# NAP1;1, Nucleosome assembly protein 1;1, Arabidopsis thaliana [Q9SZI2]

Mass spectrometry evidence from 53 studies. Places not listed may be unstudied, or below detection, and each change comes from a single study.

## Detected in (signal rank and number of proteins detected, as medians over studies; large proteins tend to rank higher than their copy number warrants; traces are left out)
* mature pollen | #280 of 3700 (1 study)
* embryo | #260 of 1900 (1 study)
* cell suspension culture | #510 of 4800 (1 study)
* cultured cells | #640 of 3500 (3 studies, 420 to 990)
* whole plant | #800 of 4800 (4 studies, 430 to 2600)
* seedling | #930 of 3800 (19 studies, middle half 720 to 1100)
* leaf | #1000 of 3000 (7 studies, 830 to 1400)
* rosette | #1300 of 3800 (3 studies, 850 to 1600)
* leaf epidermis (Arabidopsis thaliana with Fusarium graminearum) | #1200 of 3600 (1 study)
* shoot | #1400 of 4400 (5 studies, 1000 to 2700)
* seedling (Arabidopsis thaliana with Actinacidiphila cocklensis) | #1100 of 2400 (1 study)
* root | #1800 of 5700 (6 studies, 890 to 4600)
* seedling (Arabidopsis thaliana with Actinacidiphila bryophytorum) | #1300 of 2400 (1 study)
* leaf epidermis | #1800 of 3700 (1 study)

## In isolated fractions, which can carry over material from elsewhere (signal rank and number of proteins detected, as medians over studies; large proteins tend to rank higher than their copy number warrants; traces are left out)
* cell suspension culture, soluble fraction | #260 of 6000 (1 study)
* leaf, membranes | #520 of 2000 (2 studies, 330 to 720)
* inflorescence, nuclei-enriched extract | #750 of 3200 (1 study)

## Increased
* rosette leaves of hydroponically grown Arabidopsis thaliana Col-0 plants | iron deficiency vs control | 2.1-fold (n=4)
* rosette leaves of hydroponically grown Arabidopsis thaliana Col-0 plants | simultaneous copper and iron deficiency vs control | 2.1-fold (n=4)
* leaves of 28-day-old Arabidopsis thaliana plants | pNHP1 line vs wild type | 1.6-fold (n=3)
* seeds of Arabidopsis thaliana accession Col-0 | imbibed (48 h) vs after-ripened seeds, monosomal fraction | 3.5-fold (n=3)
* seeds of Arabidopsis thaliana accession Cvi-0 | imbibed (48 h) vs after-ripened seeds, monosomal fraction | 3.4-fold (n=3)
* whole seedlings of Arabidopsis thaliana Col-0 grown 3 days in the dark | 24 h white light vs 0 h (etiolated) | 1.9-fold (n=3)
* whole seedlings of Arabidopsis thaliana Col-0 grown 3 days in the dark | 72 h white light vs 0 h (etiolated) | 2-fold (n=3)
* whole seedlings of Arabidopsis thaliana Col-0 grown 3 days in the dark | 96 h white light vs 0 h (etiolated) | 2-fold (n=3)

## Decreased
* seeds of Arabidopsis thaliana accession Cvi-0 vs seeds of Arabidopsis thaliana accession Col-0 | Cvi-0 vs Col-0, imbibed seeds, monosomal fraction | 4.7-fold (n=3)
* Arabidopsis thaliana Col-0 seedlings grown in liquid culture | 1 µM Br-2',3'-cAMP vs mock, 30 min | 1.8-fold (n=4)
* seedlings of Arabidopsis thaliana Col-0 | 150 mM NaCl for 2 days vs untreated, in Col-0 | 2.1-fold (n=3)
* shoots of 15-day-old Arabidopsis thaliana seedlings | ctu2 mutant vs wild type | 1.8-fold (n=6)
* Arabidopsis thaliana Col-0 plants | carbon starvation vs control with carbon | 3.2-fold (n=4)
* Arabidopsis thaliana plants | carbon starvation vs control with carbon, in atg5 knockout | 2.3-fold (n=4)
* Arabidopsis thaliana plants | carbon starvation vs control with carbon, in atg7 knockout | 2.1-fold (n=4)
* Arabidopsis thaliana plants | carbon starvation vs control with carbon, in atg8 nine-gene mutant | 2.2-fold (n=4)

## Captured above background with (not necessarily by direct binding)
* streptavidin pull-downs of biotinylated proteins from 4-day-old Arabidopsis thaliana seedlings | PNET1-TurboID pull-down vs wild type | quantified only in PNET1-TurboID (n=2)